**Rattus norvegicus Tor2a – Torsin-2A**

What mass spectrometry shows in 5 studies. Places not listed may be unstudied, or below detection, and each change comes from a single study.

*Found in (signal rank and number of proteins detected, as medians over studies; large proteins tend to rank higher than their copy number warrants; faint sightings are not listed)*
• INS-1E cells | #2800 of 10000 (1 study)
• liver | #1900 of 4300 (2 studies, 680 to 3200)
• neurointermediate lobe of pituitary | #4900 of 7800 (1 study)

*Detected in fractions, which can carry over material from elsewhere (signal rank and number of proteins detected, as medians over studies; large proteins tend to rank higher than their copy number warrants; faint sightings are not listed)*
• INS-1E cells, membranes | #1300 of 9300 (1 study)
• INS-1E cells, nucleus | #2700 of 9300 (1 study)

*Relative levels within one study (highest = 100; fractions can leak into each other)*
• fractions of INS-1E cells: membranes 100, whole 37, nucleus 36

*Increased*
• 3 days of differentiation vs undifferentiated myoblasts, in membrane-enriched fraction of rat L6 myoblast cell line differentiated into myotubes: 1.3-fold (n=3)

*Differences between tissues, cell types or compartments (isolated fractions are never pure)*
• membrane fraction vs total lysate, in Rattus norvegicus INS-1E cells: 2.2-fold higher (n=3)